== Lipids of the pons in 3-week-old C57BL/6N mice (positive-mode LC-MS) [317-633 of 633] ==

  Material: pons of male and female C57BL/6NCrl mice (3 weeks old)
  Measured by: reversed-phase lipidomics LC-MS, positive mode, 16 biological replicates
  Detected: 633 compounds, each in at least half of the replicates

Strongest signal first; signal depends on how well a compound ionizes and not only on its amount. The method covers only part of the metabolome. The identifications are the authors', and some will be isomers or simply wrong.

317. HexCer 18:1;O2/18:1
318. PC 39:4
319. PI-Cer d40:0;O
320. LPC 20:1
321. LPE O-18:2
322. PC 42:0
323. PC O-38:0
324. PC 34:3
325. DG 18:1_22:4
326. HexCer d46:4
327. TG 16:0_18:0_20:4
328. PS 42:4
329. Cer 18:0;O2/24:0
330. PC 46:4
331. TG 18:0_18:1_20:4
332. Cer 18:0;O2/18:0
333. HexCer d44:2
334. Cer 18:0;O2/23:0
335. PC 43:2
336. DG 16:0_22:4
337. PC O-42:6 or PC P-42:5
338. PC 36:4
339. PC 37:4
340. HexCer 19:2;O2/24:0
341. PC 43:1
342. PS 42:6
343. PC 31:1
344. PI 38:3
345. PE P-39:2 or PE O-39:3
346. TG 16:0_18:0_20:0
347. PE O-36:4 or PE P-36:3
348. LPC 20:0
349. PE 42:9
350. PE O-40:5 or PE P-40:4; seen in 13 of 16
351. PS 40:7
352. PC 46:10
353. PC 14:0_22:6
354. TG 16:0_20:4_22:6
355. SHexCer 18:1;O2/20:0;O
356. Sphinganine
357. PC 15:0_18:2
358. PC 40:4
359. TG 16:0_18:1_22:0
360. DG 18:0_18:0
361. SHexCer d36:2
362. BMP 22:6_22:6
363. TG 14:0_16:0_18:1
364. PC 41:7
365. Cer 18:1;O2/21:0
366. SM 40:4;O3
367. TG 18:0_18:1_20:1
368. LPC 22:6
369. LPE 18:1
370. CAR 20:4
371. PC 43:4
372. LPC 22:0
373. PE 46:10
374. PC 35:4
375. Cer 18:1;O2/16:0
376. SHexCer 18:1;O2/16:0
377. PS 42:5
378. PC 29:0
379. PC 43:5
380. SHexCer 18:1;O2/26:1
381. PE O-41:1 or PE P-41:0
382. PI 40:4
383. PC O-40:5 or PC P-40:4
384. PE 16:1_22:6
385. PC 44:6
386. PS 24:0_18:1
387. PC 37:3
388. LPC 20:4
389. TG 18:1_18:1_22:6
390. TG O-56:13
391. SM 42:4;O2
392. SM 18:2;O2/16:0
393. PC 44:8
394. PC O-40:9 or PC P-40:8
395. TG 18:1_18:1_22:0
396. LPE O-16:1 or LPE P-16:0
397. TG 58:1
398. PC 44:9
399. LPE 16:0
400. HexCer 18:1;O2/19:0
401. DG 17:0_20:4
402. Sphingosine 20:1
403. CAR 12:0
404. TG 18:1_18:1_18:2
405. PC 46:7
406. HexCer 18:2;O2/20:0
407. CAR 20:1
408. SHexCer 18:1;O2/22:1;O
409. PC 32:0
410. DG 18:1_26:1
411. TG 16:0_16:0_20:4
412. LPE 20:1
413. SM 32:1;O2
414. TG 18:1_18:1_24:0
415. TG 18:0_18:0_20:4
416. Cer 18:2;O2/20:0
417. DG 34:2
418. Cer 18:1;O2/23:0
419. SM 34:1;O3
420. LPE 17:0
421. TG 18:0_18:0_22:6
422. PI 30:0
423. PE 37:1
424. TG 18:0_20:4_20:4
425. TG 56:0
426. TG 16:0_18:1_22:5
427. DG 32:1
428. PC 37:6
429. TG 16:0_22:4_22:6
430. PC 37:7; seen in 15 of 16
431. PC 17:1_18:2
432. Cer 37:1;O2
433. PC 41:5
434. PC 46:2
435. PS 36:3
436. PC 58:6
437. LPC 24:1
438. PC 60:6
439. TG 16:0_18:2_22:6
440. PC 40:5
441. TG 14:0_16:0_18:2
442. DG 17:0_18:1
443. TG 18:1_22:6_22:6
444. CAR 20:0
445. PI 36:2
446. PC 15:0_20:4
447. PE O-32:0
448. PC P-40:7 or PC O-40:8
449. PE 23:1
450. SM 41:2;O2
451. TG 18:1_18:2_22:6
452. PC O-55:6 or PC P-55:5
453. LPC 18:2
454. TG 18:1_20:4_22:6
455. PC 16:0_9:0;CHO
456. TG 46:1
457. TG 16:0_18:2_20:5
458. PS 41:1
459. CAR 18:2
460. TG 16:0_18:2_18:2
461. TG 18:1_18:2_18:2
462. HexCer 18:0;O2/26:1
463. PC 41:3
464. SHexCer 18:1;O2/25:1
465. TG 18:1_18:2_24:0
466. PC 52:6
467. LPC 22:1
468. TG 14:0_16:0_22:6
469. PC 45:5
470. PE 41:7
471. PC 56:10
472. PC 52:4
473. PC 35:7
474. SHexCer 18:1;O2/23:1; seen in 15 of 16
475. PC O-35:7 or PC P-35:6
476. PS 34:2
477. DG 18:2_20:4
478. TG 16:0_18:1_22:4
479. PI-Cer d38:4;O
480. TG 18:1_18:2_22:0
481. PC 54:5
482. PC 56:6
483. PC O-43:8 or PC P-43:7
484. TG 18:0_18:1_20:3
485. Cer 18:1;O2/26:0
486. PC 39:7
487. PE 36:5
488. LPC 16:1
489. HexCer 18:2;O2/23:0
490. LPC 26:0
491. TG 49:1
492. PC 46:12
493. CAR 14:1
494. TG 44:0
495. TG 47:0
496. Cer 18:1;O2/24:3
497. PE 38:7
498. HexCer d43:3; seen in 14 of 16
499. PC O-39:2 or PC P-39:1
500. LPE 20:0
501. LPC 26:1
502. PC 41:0
503. CL 34:1_36:2
504. PS 44:9
505. Hex2Cer 18:1;O2/18:0; seen in 15 of 16
506. Cer 18:2;O2/24:0
507. PC 37:5
508. TG 16:0_18:1_22:3
509. PC 54:7
510. PC 44:0
511. LPC O-16:1
512. TG 18:0_18:1_22:4
513. LPC 20:2
514. PC 52:5
515. TG 46:2
516. PC 46:1
517. TG 50:3
518. PC 32:3
519. CAR 22:6
520. LPE 20:3
521. CE 20:4
522. TG 18:1_18:2_18:3
523. PE O-22:4 or PE P-22:3
524. LPE 22:1
525. SM 33:1;O2
526. TG 18:1_18:1_22:4
527. TG 16:0_18:2_20:4
528. CAR 17:0
529. TG 15:0_16:0_18:2
530. PC O-40:11 or PC P-40:10
531. LPC 14:0
532. TG 53:1
533. PC O-38:6 or PC P-38:5
534. TG 16:0_17:0_18:0
535. BMP 18:1_22:6
536. LPC P-16:0 or LPC O-16:1
537. TG 16:0_22:5_22:6
538. SM 30:1;O2
539. PC 58:10
540. LPC O-18:1
541. PC 28:4_28:4
542. TG 16:0_17:1_18:1
543. PC 56:4
544. PS 39:6
545. PC 50:4
546. LPC 19:0
547. LPC 23:0
548. LPE 20:2
549. PC 56:7
550. PC 60:7
551. PC 43:6
552. LPC 22:4
553. Cer 43:2;O2
554. TG 44:1
555. TG 42:0
556. TG 36:0
557. Sphinganine 20:0
558. Cer 20:1;O2/24:1
559. TG 48:3
560. TG 52:5
561. TG 56:7
562. TG 16:0_17:0_18:1
563. PC 56:9
564. LPC 17:0
565. CL 32:0_36:2
566. PC O-42:2 or PC P-42:1
567. TG 50:4
568. LPC 20:3/0:0
569. TG 40:0
570. PC 58:11
571. TG 17:0_18:1_18:1
572. LPE 21:0
573. CAR 22:4
574. LPC O-18:0
575. TG 8:0_12:0_12:0; seen in 15 of 16
576. PC P-36:5 or PC O-36:6
577. TG 14:0_15:0_16:0
578. TG 8:0_12:0_14:0; seen in 15 of 16
579. PC 39:0
580. CE 18:4
581. PC O-44:5 or PC P-44:4
582. TG 48:6
583. PC 48:1
584. DG 23:0_18:1
585. LPC 15:0
586. TG 51:3
587. LPE 22:2
588. BMP 20:4_20:4
589. CAR 15:2
590. DG 18:2_18:2; seen in 14 of 16
591. PI 36:5
592. TG O-18:0_20:0_20:1
593. TG 44:2; seen in 12 of 16
594. LPE 18:2
595. LPC O-22:1 or LPC P-22:0
596. PC 43:0; seen in 14 of 16
597. PE O-38:5 or PE P-38:4; seen in 10 of 16
598. PC 35:3; seen in 15 of 16
599. TG 16:0_18:2_18:3
600. TG 38:0
601. TG 8:0_8:0_10:0; seen in 15 of 16
602. TG 40:1; seen in 15 of 16
603. PC O-30:6 or PC P-30:5
604. PC 45:7; seen in 11 of 16
605. TG 56:4
606. TG 56:3
607. TG 17:1_18:1_18:2
608. TG 15:0_16:1_18:2; seen in 15 of 16
609. LPE 16:1
610. LPC 17:1
611. LPE 24:4
612. TG 56:5
613. LPE 22:3
614. PC O-32:6 or PC P-32:5; seen in 9 of 16
615. LPC O-18:2
616. TG 54:4
617. TG 17:0_18:1_18:2
618. TG 58:4; seen in 14 of 16
619. CAR 10:0
620. TG 42:1; seen in 12 of 16
621. TG 46:3; seen in 8 of 16
622. TG O-18:0_20:1_22:0; seen in 10 of 16
623. LPC 22:5
624. TG 10:0_18:1_18:2
625. SM 36:3;O2; seen in 13 of 16
626. TG 16:0_16:0_18:2; seen in 10 of 16
627. LPC O-24:0
628. TG 18:1_18:1_19:1; seen in 10 of 16
629. CAR 10:1
630. TG 18:2_20:4_20:4; seen in 8 of 16
631. TG 18:2_20:4_20:5
632. TG 56:9
633. TG 17:1_18:2_18:2; seen in 9 of 16